**IP5P15 (Type II inositol polyphosphate 5-phosphatase 15) in Arabidopsis thaliana [Q84W55]**

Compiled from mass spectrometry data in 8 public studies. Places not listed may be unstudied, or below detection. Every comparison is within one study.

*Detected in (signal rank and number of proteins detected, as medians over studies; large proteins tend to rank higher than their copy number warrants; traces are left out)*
* seedling: #2800 of 4900 (3 studies, 2600 to 3100)
* seed: #4700 of 7800 (1 study)
* whole plant: #5900 of 10000 (1 study)

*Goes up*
* 150 mM NaCl for 2 days vs untreated, in Col-0 — seedlings of Arabidopsis thaliana Col-0 — 2.8x (n=3)

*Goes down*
* carbon starvation vs control with carbon — Arabidopsis thaliana Col-0 plants — quantified only in control (n=4)

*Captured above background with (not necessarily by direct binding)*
* ERC1-TurboID pull-down vs TurboID alone — streptavidin pull-downs of biotinylated proteins from Arabidopsis thaliana seedlings expressing TurboID — 2.8x (n=3)